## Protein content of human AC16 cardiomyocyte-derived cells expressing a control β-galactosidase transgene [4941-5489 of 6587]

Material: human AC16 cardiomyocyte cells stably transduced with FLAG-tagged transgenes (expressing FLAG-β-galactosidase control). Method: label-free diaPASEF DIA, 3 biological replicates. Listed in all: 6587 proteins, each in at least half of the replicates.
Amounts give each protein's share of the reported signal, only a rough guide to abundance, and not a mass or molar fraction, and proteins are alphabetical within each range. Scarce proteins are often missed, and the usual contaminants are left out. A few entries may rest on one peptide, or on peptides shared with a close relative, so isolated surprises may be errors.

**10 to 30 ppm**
  AASS – Alpha-aminoadipic semialdehyde synthase, mitochondrial
  AATF – Protein AATF
  ABCB6 – ATP-binding cassette sub-family B member 6
  ABHD17B – Alpha/beta hydrolase domain-containing protein 17B
  ABL1 – Tyrosine-protein kinase ABL1
  ACBD7 – Acyl-CoA-binding domain-containing protein 7
  ACSL1 – Long-chain-fatty-acid--CoA ligase 1
  ACTMAP – Actin maturation protease
  ACTR6 – Actin-related protein 6
  ACYP2 – Acylphosphatase-2
  ADAT3 – Probable inactive tRNA-specific adenosine deaminase-like protein 3
  AFTPH – Aftiphilin
  AGO1 – Protein argonaute-1
  AHCTF1 – Protein ELYS
  AJUBA – LIM domain-containing protein ajuba
  AKT3 – RAC-gamma serine/threonine-protein kinase
  AKTIP – AKT-interacting protein
  ALDH1A2 – Retinal dehydrogenase 2
  ALG11 – GDP-Man:Man(3)GlcNAc(2)-PP-Dol alpha-1,2-mannosyltransferase
  ALKBH3 – Alpha-ketoglutarate-dependent dioxygenase alkB homolog 3
  AMMECR1L – AMMECR1-like protein
  ANAPC16 – Anaphase-promoting complex subunit 16
  ANKRD11 – Ankyrin repeat domain-containing protein 11
  ANXA8L1 – Annexin A8-like protein 1
  AP3M2 – AP-3 complex subunit mu-2
  APBB1 – Amyloid beta precursor protein binding family B member 1
  APOBEC3F – DNA dC->dU-editing enzyme APOBEC-3F
  ARFRP1 – ADP-ribosylation factor-related protein 1
  ARHGAP10 – Rho GTPase-activating protein 10
  ARID2 – AT-rich interactive domain-containing protein 2
  ARMC10 – Armadillo repeat-containing protein 10
  ARMCX2 – Armadillo repeat-containing X-linked protein 2
  ARNT – Aryl hydrocarbon receptor nuclear translocator
  ARRDC1 – Arrestin domain-containing protein 1
  ASNSD1 – Asparagine synthetase domain-containing protein 1
  ATAT1 – Alpha-tubulin N-acetyltransferase 1
  ATF2 – Cyclic AMP-dependent transcription factor ATF-2
  ATG2A – Autophagy-related protein 2 homolog A
  ATL1 – Atlastin-1
  B3GALT6 – Beta-1,3-galactosyltransferase 6
  B4GAT1 – Beta-1,4-glucuronyltransferase 1
  BAG1 – BAG family molecular chaperone regulator 1
  BAHD1 – Bromo adjacent homology domain-containing 1 protein
  BECN1 – Beclin-1
  BEND3 – BEN domain-containing protein 3
  BLOC1S3 – Biogenesis of lysosome-related organelles complex 1 subunit 3
  BORCS6 – BLOC-1-related complex subunit 6
  BRD7 – Bromodomain-containing protein 7
  BRD9 – Bromodomain-containing protein 9
  C18orf21 – UPF0711 protein C18orf21
  C19orf25 – UPF0449 protein C19orf25
  C19orf47 – Uncharacterized protein C19orf47
  CACNA2D1 – Voltage-dependent calcium channel subunit alpha-2/delta-1
  CACTIN – Splicing factor Cactin
  CAMK4 – Calcium/calmodulin-dependent protein kinase type IV
  CAND2 – Cullin-associated NEDD8-dissociated protein 2
  CAPN7 – Calpain-7
  CARMIL1 – F-actin-uncapping protein LRRC16A
  CARNMT1 – Carnosine N-methyltransferase
  CARS2 – Probable cysteine--tRNA ligase, mitochondrial
  CASKIN2 – Caskin-2
  CASP1 – Caspase-1
  CC2D1B – Coiled-coil and C2 domain-containing protein 1B
  CCDC127 – Coiled-coil domain-containing protein 127
  CCDC59 – Thyroid transcription factor 1-associated protein 26
  CCDC85C – Coiled-coil domain-containing protein 85C
  CCDC97 – Coiled-coil domain-containing protein 97
  CCNL1 – Cyclin-L1
  CCNY – Cyclin-Y
  CD109 – CD109 antigen
  CDC37L1 – Hsp90 co-chaperone Cdc37-like 1
  CDC7 – Cell division cycle 7-related protein kinase
  CDCA3 – Cell division cycle-associated protein 3
  CDCA5 – Sororin
  CDCA8 – Borealin
  CDK16 – Cyclin-dependent kinase 16
  CDKN2AIPNL – CDKN2AIP N-terminal-like protein
  CENPH – Centromere protein H
  CEP250 – Centrosome-associated protein CEP250
  CFAP97 – Cilia- and flagella-associated protein 97
  CHD2 – Chromodomain-helicase-DNA-binding protein 2
  CHKA – Choline kinase alpha
  CHPF2 – Chondroitin sulfate glucuronyltransferase
  CHPT1 – Cholinephosphotransferase 1
  CIAO2B – Cytosolic iron-sulfur assembly component 2B
  CIR1 – Corepressor interacting with RBPJ 1
  CLASRP – CLK4-associating serine/arginine rich protein
  CLDND1 – Claudin domain-containing protein 1
  CLK2 – Dual specificity protein kinase CLK2
  CLN8 – Protein CLN8
  CMIP – C-Maf-inducing protein
  CNNM4 – Metal transporter CNNM4
  COMMD6 – COMM domain-containing protein 6
  COQ3 – Ubiquinone biosynthesis O-methyltransferase, mitochondrial
  CROT – Peroxisomal carnitine O-octanoyltransferase
  CRTC2 – CREB-regulated transcription coactivator 2
  CST3 – Cystatin-C
  CTH – Cystathionine gamma-lyase
  CTIF – CBP80/20-dependent translation initiation factor
  CTSL – Procathepsin L
  CXorf38 – Uncharacterized protein CXorf38
  CYB5R4 – Cytochrome b5 reductase 4
  DCAF13 – DDB1- and CUL4-associated factor 13
  DCP1B – mRNA-decapping enzyme 1B
  DDR2 – Discoidin domain-containing receptor 2
  DDX11 – ATP-dependent DNA helicase DDX11
  DGCR8 – Microprocessor complex subunit DGCR8
  DGKE – Diacylglycerol kinase epsilon
  DHRS11 – Dehydrogenase/reductase SDR family member 11
  DHRS4 – Dehydrogenase/reductase SDR family member 4
  DHX33 – ATP-dependent RNA helicase DHX33
  DHX34 – Probable ATP-dependent RNA helicase DHX34
  DICER1 – Endoribonuclease Dicer
  DMXL1 – DmX-like protein 1
  DNAJC16 – DnaJ homolog subfamily C member 16
  DNAJC30 – DnaJ homolog subfamily C member 30, mitochondrial
  DNLZ – DNL-type zinc finger protein
  DNTTIP2 – Deoxynucleotidyltransferase terminal-interacting protein 2
  DONSON – Protein downstream neighbor of Son
  DTX3L – E3 ubiquitin-protein ligase DTX3L
  DUSP14 – Dual specificity protein phosphatase 14
  E2F3 – Transcription factor E2F3
  EAPP – E2F-associated phosphoprotein
  EBF3 – Transcription factor COE3
  EEF1AKMT2 – EEF1A lysine methyltransferase 2
  EFCAB14 – EF-hand calcium-binding domain-containing protein 14
  EHBP1L1 – EH domain-binding protein 1-like protein 1
  EHD3 – EH domain-containing protein 3
  ELF1 – ETS-related transcription factor Elf-1
  ELL2 – RNA polymerase II elongation factor ELL2
  ELP4 – Elongator complex protein 4
  EML1 – Echinoderm microtubule-associated protein-like 1
  EML3 – Echinoderm microtubule-associated protein-like 3
  EMP3 – Epithelial membrane protein 3
  EMSY – BRCA2-interacting transcriptional repressor EMSY
  EPB41 – Protein 4.1
  EPHA7 – Ephrin type-A receptor 7
  EPM2AIP1 – EPM2A-interacting protein 1
  ERCC5 – DNA excision repair protein ERCC-5
  ERO1B – ERO1-like protein beta
  ESCO2 – N-acetyltransferase ESCO2
  F11R – Junctional adhesion molecule A
  FADD – FAS-associated death domain protein
  FAM118A – Protein FAM118A
  FAM168A – Protein FAM168A
  FAM204A – Protein FAM204A
  FAM210A – Protein FAM210A
  FAM234A – Protein FAM234A
  FAM83D – Protein FAM83D
  FAM8A1 – Protein FAM8A1
  FANCA – Fanconi anemia group A protein
  FANCG – Fanconi anemia group G protein
  FBRS – Probable fibrosin-1
  FBXL12 – F-box/LRR-repeat protein 12
  FBXO28 – F-box only protein 28
  FBXO3 – F-box only protein 3
  FBXO30 – F-box only protein 30
  FBXO45 – F-box/SPRY domain-containing protein 1
  FBXW9 – F-box/WD repeat-containing protein 9
  FCF1 – rRNA-processing protein FCF1 homolog
  FLVCR1 – Choline/ethanolamine transporter FLVCR1
  FMNL1 – Formin-like protein 1
  FOXO3 – Forkhead box protein O3
  FOXP1 – Forkhead box protein P1
  FYCO1 – FYVE and coiled-coil domain-containing protein 1
  GALK2 – N-acetylgalactosamine kinase
  GALT – Galactose-1-phosphate uridylyltransferase
  GATA6 – Transcription factor GATA-6
  GCFC2 – Intron Large complex component GCFC2
  GGA3 – ADP-ribosylation factor-binding protein GGA3
  GGPS1 – Geranylgeranyl pyrophosphate synthase
  GLRX5 – Glutaredoxin-related protein 5, mitochondrial
  GMEB1 – Glucocorticoid modulatory element-binding protein 1
  GNA14 – Guanine nucleotide-binding protein subunit alpha-14
  GNAI1 – Guanine nucleotide-binding protein G(i) subunit alpha-1
  GNB1L – Guanine nucleotide-binding protein subunit beta-like protein 1
  GON4L – GON-4-like protein
  GORASP1 – Golgi reassembly-stacking protein 1
  GPAM – Glycerol-3-phosphate acyltransferase 1, mitochondrial
  GPATCH1 – G patch domain-containing protein 1
  GPD1L – Glycerol-3-phosphate dehydrogenase 1-like protein
  GPR180 – Integral membrane protein GPR180
  GPRASP2 – G-protein coupled receptor-associated sorting protein 2
  GRAMD1A – Protein Aster-A
  GRK6 – G protein-coupled receptor kinase 6
  GRN – Progranulin
  GTF2A1 – Transcription initiation factor IIA subunit 1
  GTF2H3 – General transcription factor IIH subunit 3
  GTPBP2 – GTP-binding protein 2
  GTPBP3 – 5-taurinomethyluridine-[tRNA] synthase subunit GTPB3, mitochondrial
  GTPBP8 – GTP-binding protein 8
  HABP4 – Intracellular hyaluronan-binding protein 4
  HDGFL3 – Hepatoma-derived growth factor-related protein 3
  HDHD3 – Haloacid dehalogenase-like hydrolase domain-containing protein 3
  HELZ – Probable helicase with zinc finger domain
  HEMK2 – Methyltransferase HEMK2
  HERC2 – E3 ubiquitin-protein ligase HERC2
  HMG20A – High mobility group protein 20A
  HMGXB4 – HMG domain-containing protein 4
  HSCB – Iron-sulfur cluster co-chaperone protein HscB
  IFT56 – Intraflagellar transport protein 56
  IMP4 – U3 small nucleolar ribonucleoprotein protein IMP4
  IMPACT – Protein IMPACT
  INA – Alpha-internexin
  ING3 – Inhibitor of growth protein 3
  ING4 – Inhibitor of growth protein 4
  INO80E – INO80 complex subunit E
  INPP4A – Inositol polyphosphate-4-phosphatase type I A
  INPP5A – Inositol polyphosphate-5-phosphatase A
  INTS12 – Integrator complex subunit 12
  INTS2 – Integrator complex subunit 2
  INTS8 – Integrator complex subunit 8
  IQSEC1 – IQ motif and SEC7 domain-containing protein 1
  JMY – Junction-mediating and -regulatory protein
  JUNB – Transcription factor JunB
  KAT7 – Histone acetyltransferase KAT7
  KATNB1 – Katanin p80 WD40 repeat-containing subunit B1
  KBTBD2 – Kelch repeat and BTB domain-containing protein 2
  KCTD18 – BTB/POZ domain-containing protein KCTD18
  KCTD3 – BTB/POZ domain-containing protein KCTD3
  KDM1B – Lysine-specific histone demethylase 2
  KDM2A – Lysine-specific demethylase 2A
  KDM2B – Lysine-specific demethylase 2B
  KDM4B – Lysine-specific demethylase 4B
  KDM5A – Lysine-specific demethylase 5A
  KHDC4 – KH homology domain-containing protein 4
  KIAA1191 – Putative monooxygenase p33MONOX
  KIDINS220 – Kinase D-interacting substrate of 220 kDa
  KMT2D – Histone-lysine N-methyltransferase 2D
  L1CAM – Neural cell adhesion molecule L1
  L3MBTL2 – Lethal(3)malignant brain tumor-like protein 2
  LCMT2 – tRNA wybutosine-synthesizing protein 4
  LDB1 – LIM domain-binding protein 1
  LDLR – Low-density lipoprotein receptor
  LETMD1 – LETM1 domain-containing protein 1
  LIG4 – DNA ligase 4
  LIMD1 – LIM domain-containing protein 1
  LIMD2 – LIM domain-containing protein 2
  LIX1L – LIX1-like protein
  LMBR1 – Limb region 1 protein homolog
  LRRC1 – Leucine-rich repeat-containing protein 1
  LRRC41 – Leucine-rich repeat-containing protein 41
  LRRC8D – Volume-regulated anion channel subunit LRRC8D
  LYRM4 – LYR motif-containing protein 4
  MAF1 – Repressor of RNA polymerase III transcription MAF1 homolog
  MAGED1 – Melanoma-associated antigen D1
  MAN1A2 – Mannosyl-oligosaccharide 1,2-alpha-mannosidase IB
  MAN2C1 – Alpha-mannosidase 2C1
  MANEA – Glycoprotein endo-alpha-1,2-mannosidase
  MAP3K6 – Mitogen-activated protein kinase kinase kinase 6
  MAP4K3 – Mitogen-activated protein kinase kinase kinase kinase 3
  MAPKAP1 – Target of rapamycin complex 2 subunit MAPKAP1
  MARS2 – Methionine--tRNA ligase, mitochondrial
  MBD4 – Methyl-CpG-binding domain protein 4
  MBIP – MAP3K12-binding inhibitory protein 1
  MCCC1 – Methylcrotonoyl-CoA carboxylase subunit alpha, mitochondrial
  MCRS1 – Microspherule protein 1
  MED26 – Mediator of RNA polymerase II transcription subunit 26
  MED7 – Mediator of RNA polymerase II transcription subunit 7
  MED9 – Mediator of RNA polymerase II transcription subunit 9
  MEIS1 – Homeobox protein Meis1
  MEIS2 – Homeobox protein Meis2
  MEN1 – Menin
  METTL15 – 12S rRNA N(4)-cytidine methyltransferase METTL15
  METTL21A – Protein N-lysine methyltransferase METTL21A
  METTL2A – tRNA N(3)-cytidine methyltransferase METTL2A
  MGAT2 – Alpha-1,6-mannosyl-glycoprotein 2-beta-N-acetylglucosaminyltransferase
  MICOS13 – MICOS complex subunit MIC13
  MIER2 – Mesoderm induction early response protein 2
  MIOS – GATOR2 complex protein MIOS
  MITD1 – MIT domain-containing protein 1
  MOCS3 – Adenylyltransferase and sulfurtransferase MOCS3
  MOXD1 – DBH-like monooxygenase protein 1
  MPDZ – Multiple PDZ domain protein
  MPHOSPH10 – U3 small nucleolar ribonucleoprotein protein MPP10
  MPLKIP – M-phase-specific PLK1-interacting protein
  MPP2 – MAGUK p55 subfamily member 2
  MPP7 – MAGUK p55 subfamily member 7
  MRPL52 – Large ribosomal subunit protein mL52
  MRTFB – Myocardin-related transcription factor B
  MT-ND1 – NADH-ubiquinone oxidoreductase chain 1
  MTERF3 – Transcription termination factor 3, mitochondrial
  MTFR1L – Mitochondrial fission regulator 1-like
  MTG2 – Mitochondrial ribosome-associated GTPase 2
  MTIF3 – Translation initiation factor IF-3, mitochondrial
  MTMR14 – Phosphatidylinositol-3,5-bisphosphate 3-phosphatase MTMR14
  MTMR3 – Phosphatidylinositol-3,5-bisphosphate 3-phosphatase MTMR3
  MTO1 – 5-taurinomethyluridine-[tRNA] synthase subunit MTO1, mitochondrial
  MTRR – Methionine synthase reductase
  MUL1 – Mitochondrial ubiquitin ligase activator of NFKB 1
  MVB12A – Multivesicular body subunit 12A
  MYCBP2 – E3 ubiquitin-protein ligase MYCBP2
  NAA16 – N-alpha-acetyltransferase 16, NatA auxiliary subunit
  NADK – NAD kinase
  NANP – N-acylneuraminate-9-phosphatase
  NAT1 – Arylamine N-acetyltransferase 1
  NAXD – ATP-dependent (S)-NAD(P)H-hydrate dehydratase
  NCOA6 – Nuclear receptor coactivator 6
  NDFIP2 – NEDD4 family-interacting protein 2
  NDOR1 – NADPH-dependent diflavin oxidoreductase 1
  NDUFB11 – NADH dehydrogenase [ubiquinone] 1 beta subcomplex subunit 11, mitochondrial
  NDUFS6 – NADH dehydrogenase [ubiquinone] iron-sulfur protein 6, mitochondrial
  NFIX – Nuclear factor 1 X-type
  NFRKB – Nuclear factor related to kappa-B-binding protein
  NFXL1 – NF-X1-type zinc finger protein NFXL1
  NHSL3 – NHS-like protein 3
  NIP7 – 60S ribosome subunit biogenesis protein NIP7 homolog
  NISCH – Nischarin
  NKIRAS2 – NF-kappa-B inhibitor-interacting Ras-like protein 2
  NOL3 – Nucleolar protein 3
  NPC2 – NPC intracellular cholesterol transporter 2
  NPEPL1 – Probable aminopeptidase NPEPL1
  NRBF2 – Nuclear receptor-binding factor 2
  NRDE2 – Nuclear exosome regulator NRDE2
  NSUN6 – tRNA (cytosine(72)-C(5))-methyltransferase NSUN6
  NT5C3B – 7-methylguanosine phosphate-specific 5'-nucleotidase
  NTHL1 – Endonuclease III-like protein 1
  NVL – Nuclear valosin-containing protein-like
  OGFOD3 – 2-oxoglutarate and iron-dependent oxygenase domain-containing protein 3
  OIP5 – Protein Mis18-beta
  OSTC – Oligosaccharyltransferase complex subunit OSTC
  OXNAD1 – Oxidoreductase NAD-binding domain-containing protein 1
  P4HTM – Transmembrane prolyl 4-hydroxylase
  PABIR2 – PABIR family member 2
  PAGR1 – PAXIP1-associated glutamate-rich protein 1
  PAK1 – Serine/threonine-protein kinase PAK 1
  PALM – Paralemmin-1
  PALS1 – Protein PALS1
  PARP12 – Protein mono-ADP-ribosyltransferase PARP12
  PARVB – Beta-parvin
  PATZ1 – POZ-, AT hook-, and zinc finger-containing protein 1
  PCGF2 – Polycomb group RING finger protein 2
  PCSK9 – Proprotein convertase subtilisin/kexin type 9
  PDCD7 – Programmed cell death protein 7
  PDZD8 – PDZ domain-containing protein 8
  PEAK1 – Inactive tyrosine-protein kinase PEAK1
  PEX1 – Peroxisomal ATPase PEX1
  PEX13 – Peroxisomal membrane protein PEX13
  PFKFB3 – 6-phosphofructo-2-kinase/fructose-2,6-bisphosphatase 3
  PHC3 – Polyhomeotic-like protein 3
  PHF1 – PHD finger protein 1
  PHF3 – PHD finger protein 3
  PHKA2 – Phosphorylase b kinase regulatory subunit alpha, liver isoform
  PHKB – Phosphorylase b kinase regulatory subunit beta
  PIAS2 – E3 SUMO-protein ligase PIAS2
  PJA2 – E3 ubiquitin-protein ligase Praja-2
  PLPP6 – Polyisoprenoid diphosphate/phosphate phosphohydrolase PLPP6
  PMM1 – Phosphomannomutase 1
  PMS1 – PMS1 protein homolog 1
  PNPLA2 – Patatin-like phospholipase domain-containing protein 2
  PNPLA8 – Calcium-independent phospholipase A2-gamma
  POLE2 – DNA polymerase epsilon subunit 2
  POLE4 – DNA polymerase epsilon subunit 4
  POLG2 – DNA polymerase subunit gamma-2
  POLR1B – DNA-directed RNA polymerase I subunit RPA2
  POLR2M – DNA-directed RNA polymerase II subunit GRINL1A
  POLR3D – DNA-directed RNA polymerase III subunit RPC4
  POMGNT2 – Protein O-linked-mannose beta-1,4-N-acetylglucosaminyltransferase 2
  PPP2R5A – Serine/threonine-protein phosphatase 2A 56 kDa regulatory subunit alpha isoform
  PPTC7 – Protein phosphatase PTC7 homolog
  PRKAA2 – 5'-AMP-activated protein kinase catalytic subunit alpha-2
  PRKD1 – Serine/threonine-protein kinase D1
  PSD3 – PH and SEC7 domain-containing protein 3
  PTAR1 – Protein prenyltransferase alpha subunit repeat-containing protein 1
  PTPN13 – Tyrosine-protein phosphatase non-receptor type 13
  PTPRG – Receptor-type tyrosine-protein phosphatase gamma
  PTRH1 – Peptidyl-tRNA hydrolase
  PUM3 – Pumilio homolog 3
  PYROXD1 – Pyridine nucleotide-disulfide oxidoreductase domain-containing protein 1
  Q6ZMK1
  QRSL1 – Glutamyl-tRNA(Gln) amidotransferase subunit A, mitochondrial
  RAB11A – Ras-related protein Rab-11A
  RAD51 – DNA repair protein RAD51 homolog 1
  RAD54B – DNA repair and recombination protein RAD54B
  RAD9A – Cell cycle checkpoint control protein RAD9A
  RALGAPB – Ral GTPase-activating protein subunit beta
  RALGPS2 – Ras-specific guanine nucleotide-releasing factor RalGPS2
  RBBP9 – Serine hydrolase RBBP9
  RBL1 – Retinoblastoma-like protein 1
  RBM23 – Probable RNA-binding protein 23
  RBM34 – RNA-binding protein 34
  RCAN1 – Calcipressin-1
  RGPD4 – RanBP2-like and GRIP domain-containing protein 4
  RICTOR – Rapamycin-insensitive companion of mTOR
  RINT1 – RAD50-interacting protein 1
  RIOX1 – Ribosomal oxygenase 1
  RMI1 – RecQ-mediated genome instability protein 1
  RMI2 – RecQ-mediated genome instability protein 2
  RNASEH2B – Ribonuclease H2 subunit B
  RNF123 – E3 ubiquitin-protein ligase RNF123
  RNF14 – E3 ubiquitin-protein ligase RNF14
  RNF167 – E3 ubiquitin-protein ligase RNF167
  RNF220 – E3 ubiquitin-protein ligase RNF220
  RNPC3 – RNA-binding region-containing protein 3
  RPP14 – Ribonuclease P protein subunit p14
  RPP40 – Ribonuclease P protein subunit p40
  RPS19BP1 – Active regulator of SIRT1
  RPS6KA5 – Ribosomal protein S6 kinase alpha-5
  RRP36 – Ribosomal RNA processing protein 36 homolog
  RRP9 – U3 small nucleolar RNA-interacting protein 2
  RSL24D1 – Probable ribosome biogenesis protein RLP24
  RTN4IP1 – NAD(P)H oxidoreductase RTN4IP1, mitochondrial
  RUNX1 – Runt-related transcription factor 1
  RYBP – RING1 and YY1-binding protein
  SAMD1 – Sterile alpha motif domain-containing protein 1
  SEC11C – Signal peptidase complex catalytic subunit SEC11C
  SEC14L1 – SEC14-like protein 1
  SECISBP2L – Selenocysteine insertion sequence-binding protein 2-like
  SELENOH – Selenoprotein H
  SELENOK – Selenoprotein K
  SELENON – Selenoprotein N
  SENP1 – Sentrin-specific protease 1
  SERPINE2 – Glia-derived nexin
  SETX – Probable helicase senataxin
  SH2B1 – SH2B adapter protein 1
  SH3BP4 – SH3 domain-binding protein 4
  SH3RF1 – E3 ubiquitin-protein ligase SH3RF1
  SIN3B – Paired amphipathic helix protein Sin3b
  SLC12A9 – Solute carrier family 12 member 9
  SLC19A1 – Reduced folate transporter
  SLC25A20 – Mitochondrial carnitine/acylcarnitine carrier protein
  SLC25A40 – Mitochondrial glutathione transporter SLC25A40
  SLC39A11 – Zinc transporter ZIP11
  SLC39A6 – Zinc transporter ZIP6
  SLMAP – Sarcolemmal membrane-associated protein
  SLX4 – Structure-specific endonuclease subunit SLX4
  SMARCA2 – SWI/SNF-related matrix-associated actin-dependent regulator of chromatin subfamily A member 2
  SMCR8 – Guanine nucleotide exchange protein SMCR8
  SMG5 – Nonsense-mediated mRNA decay factor SMG5
  SMYD4 – Protein-lysine N-methyltransferase SMYD4
  SNX19 – Sorting nexin-19
  SNX33 – Sorting nexin-33
  SOS1 – Son of sevenless homolog 1
  SOWAHC – Ankyrin repeat domain-containing protein SOWAHC
  SP2 – Transcription factor Sp2
  SPECC1 – Cytospin-B
  SPEN – Msx2-interacting protein
  SPG7 – Mitochondrial inner membrane m-AAA protease component paraplegin
  SPRY4 – Protein sprouty homolog 4
  SS18 – Protein SSXT
  STAMBPL1 – AMSH-like protease
  STX2 – Syntaxin-2
  STXBP4 – Syntaxin-binding protein 4
  SUPT20H – Transcription factor SPT20 homolog
  SUPT7L – STAGA complex 65 subunit gamma
  SURF6 – Surfeit locus protein 6
  SYNE2 – Nesprin-2
  SYNJ1 – Synaptojanin-1
  SYVN1 – E3 ubiquitin-protein ligase synoviolin
  TAF9B – Transcription initiation factor TFIID subunit 9B
  TANC2 – Protein TANC2
  TASOR – Protein TASOR
  TBC1D2B – TBC1 domain family member 2B
  TBCEL – Tubulin-specific chaperone cofactor E-like protein
  TBL1X – F-box-like/WD repeat-containing protein TBL1X
  TBP – TATA-box-binding protein
  TCF12 – Transcription factor 12
  TCF3 – Transcription factor E2-alpha
  TDG – G/T mismatch-specific thymine DNA glycosylase
  TDP1 – Tyrosyl-DNA phosphodiesterase 1
  TEAD1 – Transcriptional enhancer factor TEF-1
  TEFM – Transcription elongation factor, mitochondrial
  TFAP4 – Transcription factor AP-4
  TFE3 – Transcription factor E3
  TFPT – TCF3 fusion partner
  TGFB1 – Transforming growth factor beta-1 proprotein
  TGS1 – Trimethylguanosine synthase
  THEM4 – Acyl-coenzyme A thioesterase THEM4
  THNSL1 – Threonine synthase-like 1
  TLCD4 – TLC domain-containing protein 4
  TLE1 – Transducin-like enhancer protein 1
  TLE4 – Transducin-like enhancer protein 4
  TM4SF1 – Transmembrane 4 L6 family member 1
  TMEM106C – Transmembrane protein 106C
  TMEM161A – Transmembrane protein 161A
  TMEM222 – Transmembrane protein 222
  TMLHE – Trimethyllysine dioxygenase, mitochondrial
  TMUB2 – Transmembrane and ubiquitin-like domain-containing protein 2
  TNFAIP8 – Tumor necrosis factor alpha-induced protein 8
  TNRC6A – Trinucleotide repeat-containing gene 6A protein
  TOM1L1 – TOM1-like protein 1
  TOMM40L – Mitochondrial import receptor subunit TOM40B
  TOP3B – DNA topoisomerase 3-beta-1
  TRAF7 – E3 ubiquitin-protein ligase TRAF7
  TRAPPC6B – Trafficking protein particle complex subunit 6B
  TRIAP1 – TP53-regulated inhibitor of apoptosis 1
  TRIM4 – E3 ubiquitin-protein ligase TRIM4
  TRIM47 – E3 ubiquitin-protein ligase TRIM47
  TRIM5 – Tripartite motif-containing protein 5
  TRMU – Mitochondrial tRNA-specific 2-thiouridylase 1
  TRNAU1AP – tRNA selenocysteine 1-associated protein 1
  TRPS1 – Zinc finger transcription factor Trps1
  TSC22D2 – TSC22 domain family protein 2
  TSEN54 – tRNA-splicing endonuclease subunit Sen54
  TSR3 – 18S rRNA aminocarboxypropyltransferase
  TTC13 – Tetratricopeptide repeat protein 13
  TTC21B – Tetratricopeptide repeat protein 21B
  TTC28 – Tetratricopeptide repeat protein 28
  TTC38 – Tetratricopeptide repeat protein 38
  TTC5 – Tetratricopeptide repeat protein 5
  TUBGCP6 – Gamma-tubulin complex component 6
  TUT1 – Speckle targeted PIP5K1A-regulated poly(A) polymerase
  TVP23B – Golgi apparatus membrane protein TVP23 homolog B
  UBAP1 – Ubiquitin-associated protein 1
  UBE2E2 – Ubiquitin-conjugating enzyme E2 E2
  UBTD2 – Ubiquitin domain-containing protein 2
  URB1 – Nucleolar pre-ribosomal-associated protein 1
  USP1 – Ubiquitin carboxyl-terminal hydrolase 1
  USP25 – Ubiquitin carboxyl-terminal hydrolase 25
  USP3 – Ubiquitin carboxyl-terminal hydrolase 3
  USP32 – Ubiquitin carboxyl-terminal hydrolase 32
  USP33 – Ubiquitin carboxyl-terminal hydrolase 33
  USP34 – Ubiquitin carboxyl-terminal hydrolase 34
  UTP6 – U3 small nucleolar RNA-associated protein 6 homolog
  UXS1 – UDP-glucuronic acid decarboxylase 1
  VHL – von Hippel-Lindau disease tumor suppressor
  VRK2 – Serine/threonine-protein kinase VRK2
  WASF1 – Actin-binding protein WASF1
  WDR7 – WD repeat-containing protein 7
  WDR75 – WD repeat-containing protein 75
  WDR91 – WD repeat-containing protein 91
  WDTC1 – WD and tetratricopeptide repeats protein 1
  WHR1 – Winged helix repair factor 1
  WIPF2 – WAS/WASL-interacting protein family member 2
  WRAP73 – WD repeat-containing protein WRAP73
  XPA – DNA repair protein complementing XP-A cells
  XPC – DNA repair protein complementing XP-C cells
  YTHDC1 – YTH domain-containing protein 1
  ZBTB11 – Zinc finger and BTB domain-containing protein 11
  ZBTB21 – Zinc finger and BTB domain-containing protein 21
  ZBTB7A – Zinc finger and BTB domain-containing protein 7A
  ZCCHC9 – Zinc finger CCHC domain-containing protein 9
  ZCRB1 – Zinc finger CCHC-type and RNA-binding motif-containing protein 1
  ZEB2 – Zinc finger E-box-binding homeobox 2
  ZER1 – Protein zer-1 homolog
  ZFAND6 – AN1-type zinc finger protein 6
  ZFYVE21 – Zinc finger FYVE domain-containing protein 21
  ZHX1 – Zinc fingers and homeoboxes protein 1
  ZKSCAN8 – Zinc finger protein with KRAB and SCAN domains 8
  ZMIZ2 – Zinc finger MIZ domain-containing protein 2
  ZNF22 – Zinc finger protein 22
  ZNF384 – Zinc finger protein 384
  ZNF512B – Zinc finger protein 512B
  ZNF618 – Zinc finger protein 618
  ZNF687 – Zinc finger protein 687
  ZNG1A – Zinc-regulated GTPase metalloprotein activator 1A
  ZSWIM8 – Zinc finger SWIM domain-containing protein 8
  ZYG11B – Protein zyg-11 homolog B
  ZZEF1 – Zinc finger ZZ-type and EF-hand domain-containing protein 1